## Rattus norvegicus T-complex protein 1 subunit beta (Cct2) [Q5XIM9]

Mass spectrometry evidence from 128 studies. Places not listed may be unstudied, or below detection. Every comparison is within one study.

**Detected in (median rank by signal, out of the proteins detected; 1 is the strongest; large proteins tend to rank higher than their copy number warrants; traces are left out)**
- spermatocytes — #17 of 4300 (1 study)
- spermatids — #19 of 4200 (1 study)
- oligodendrocyte precursor cells — #34 of 3400 (1 study)
- Sertoli cells — #53 of 4400 (1 study)
- INS-1 cells — #59 of 5000 (1 study)
- heart primordium — #71 of 7200 (1 study)
- primitive heart tube — #90 of 7100 (1 study)
- RCS cells — #65 of 3400 (1 study)
- INS-1E cells — #120 of 6300 (2 studies, 90 to 150)
- thymus — #110 of 3800 (1 study)
- testis — #100 of 3000 (4 studies, 69 to 140)
- cortical neurons — #100 of 3300 (2 studies, 89 to 120)
- INS-1 832/13 cells — #100 of 3200 (1 study)
- cardiac fibroblasts — #99 of 2800 (1 study)
- cardiomyocyte-neuron co-culture — #97 of 2500 (1 study)
- ovary — #110 of 2400 (1 study)
- astrocytes — #110 of 2200 (2 studies, 77 to 140)
- cardiomyocytes — #150 of 3500 (4 studies, 97 to 410)
- neurointermediate lobe of pituitary — #240 of 7400 (2 studies, 200 to 280)
- lateral septum — #180 of 3800 (1 study)
- right atrium — #240 of 5700 (1 study)
- NR8383 cells — #190 of 3700 (2 studies, 110 to 270)
- left atrium — #240 of 5600 (1 study)
- cultured neuronal cells — #260 of 6300 (1 study)
- PC12 cells — #200 of 3600 (3 studies, 87 to 320)
- C6 cells — #110 of 1100 (2 studies)
- NR8383 macrophages — #140 of 1300 (1 study)
- left ventricle — #320 of 5400 (1 study)
- visual cortex — #200 of 1900 (1 study)
- R28 cells — #300 of 4200 (1 study)
- spleen — #240 of 2600 (1 study)
- hippocampus — #310 of 4200 (10 studies, middle half 290 to 330)
- ependymal cells — #160 of 1100 (1 study)
- frontal cortex — #390 of 5800 (2 studies, 220 to 560)
- spinal dorsal horn — #220 of 1700 (1 study)
- medial amygdala — #360 of 4500 (1 study)
- skin — #150 of 780 (1 study)
- heart ventricle — #260 of 2100 (1 study)
- cerebellar white matter — #410 of 4900 (1 study)
- cerebellum molecular layer — #430 of 5100 (1 study)
- neocortex — #350 of 3300 (1 study)
- bone marrow mesenchymal stromal cells — #520 of 7300 (1 study)
- spinal cord — #460 of 5500 (4 studies, 280 to 670)
- brain — #360 of 3200 (9 studies, middle half 280 to 360)
- medial prefrontal cortex — #420 of 4500 (1 study)
- right ventricle — #370 of 3200 (2 studies, 320 to 420)
- nucleus accumbens — #520 of 5900 (2 studies, 420 to 620)
- lung — #480 of 5100 (3 studies, 370 to 620)
- liver — #430 of 3000 (14 studies, middle half 390 to 510)
- glomerulus — #620 of 6200 (1 study)
- colon — #340 of 1800 (1 study)
- kidney — #520 of 4000 (6 studies, 440 to 640)
- cochlea — #380 of 2000 (1 study)
- atrial cardiomyocytes — #550 of 4400 (1 study)
- cerebral cortex — #560 of 3900 (1 study)
- retina — #210 of 520 (2 studies, 180 to 230)
- bronchoalveolar lavage fluid — #200 of 470 (1 study)
- skeletal muscle — #470 of 2600 (2 studies, 380 to 560)
- prostate — #580 of 3900 (1 study)
- trigeminal ganglion — #660 of 4800 (1 study)
- heart left ventricle — #600 of 3300 (4 studies, 220 to 880)
- primary hepatocytes — #540 of 2200 (1 study)
- heart — #560 of 2100 (14 studies, middle half 430 to 640)
- blood — #450 of 1400 (1 study)
- plantaris muscle — #420 of 1100 (1 study)
- cerebrospinal fluid — #390 of 990 (1 study)
- kidney tubules — #1000 of 5900 (1 study)
- liver microtissues — #420 of 880 (1 study)
- biotube graft — #580 of 1600 (1 study)
- tibialis anterior muscle — #380 of 640 (1 study)
- muscle — #600 of 1400 (1 study)
- urine — #880 of 1900 (1 study)
- submandibular gland — #3000 of 4700 (1 study)

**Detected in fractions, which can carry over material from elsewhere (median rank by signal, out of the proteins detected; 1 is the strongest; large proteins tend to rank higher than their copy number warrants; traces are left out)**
- cultured neurons, membranes — #44 of 2300 (1 study)
- INS-1E cells, cytoplasm — #94 of 6800 (1 study)
- INS-1E cells, membranes — #240 of 9300 (1 study)
- prefrontal cortex, non-synaptic mitochondria — #97 of 960 (1 study)
- prefrontal cortex, cytosol — #110 of 1200 (2 studies)
- spermatids, manchette — #150 of 1700 (1 study)
- hippocampus, synaptoneurosomes — #220 of 3800 (1 study)
- frontal cortex, synaptosomes — #320 of 6700 (1 study)
- hippocampus, synaptosomes — #200 of 2100 (1 study)
- NR8383 cells, culture medium — #130 of 780 (1 study)
- prefrontal cortex, synaptosomes — #210 of 1800 (1 study)
- striatum, membranes — #260 of 2400 (1 study)
- PC12 cells, culture medium — #220 of 1600 (2 studies, 160 to 270)
- cultured neuronal cells, culture medium — #300 of 2900 (1 study)
- right ventricle, mitochondria — #290 of 2500 (1 study)
- prefrontal cortex, synaptosol — #240 of 850 (1 study)
- brain, synaptic vesicles — #470 of 3200 (1 study)
- cardiomyocytes, membranes and myofilaments — #320 of 1500 (1 study)
- INS-1E cells, nucleus — #970 of 9300 (1 study)
- L6 myoblasts, membranes — #820 of 6200 (1 study)
- juxtamedullary renal cortex, depleted of abundant proteins — #440 of 1500 (1 study)
- liver, microsomes — #1300 of 5400 (1 study)

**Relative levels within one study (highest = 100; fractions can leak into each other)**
- testis 100, spleen 39, liver 35, brain 34, down to heart 18
- testis 100, kidney 29, lung 26, skeletal muscle 23
- testis 100, brain 36, liver 30, kidney 28
- tumor cell spheroids 100, angiotumoroids 76, microvascular fragment spheroids 40
- fractions of INS-1E cells: cytoplasm 100, whole 44, membranes 34, nucleus 10

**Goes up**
- angiotumoroid (tumor cells plus microvascular fragments) vs microvascular fragment spheroid [angiotumoroids of primary rat breast tumor cells co-cultured with adipose-derived microvascular fragments in low-attachment culture vs spheroids of rat adipose-derived microvascular fragments grown in low-attachment culture]: 1.9× (n=4)
- amphetamine (4 mg/kg daily, 10 days) vs saline control [liver microsomal fraction of adult male Wistar rats]: 2.7× (n=3)
- morphine (10 mg/kg daily, 10 days) vs saline control [liver microsomal fraction of adult male Wistar rats]: 3.1× (n=3)

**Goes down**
- Torin1 vs untreated, Tex264 knockout [rat RCS chondrosarcoma cells]: 1.5× (n=4)

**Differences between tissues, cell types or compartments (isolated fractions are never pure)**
- synaptic vesicle fraction vs synaptosome fraction [Rattus norvegicus brain]: 9.5× lower (n=3)
- membrane fraction vs total lysate [Rattus norvegicus INS-1E cells]: 1.6× lower (n=3)
- nucleus vs total lysate [Rattus norvegicus INS-1E cells]: 4.6× lower (n=3)
- tubules vs glomeruli, after ex vivo perifusion [Rattus norvegicus]: 1.9× lower (n=3)
- testis vs liver, both fresh frozen [Rattus norvegicus]: 3.9× higher (n=4)
- testis vs kidney [Rattus norvegicus]: 3.6× higher (n=4)
- testis vs liver [Rattus norvegicus]: 2.6× higher (n=3)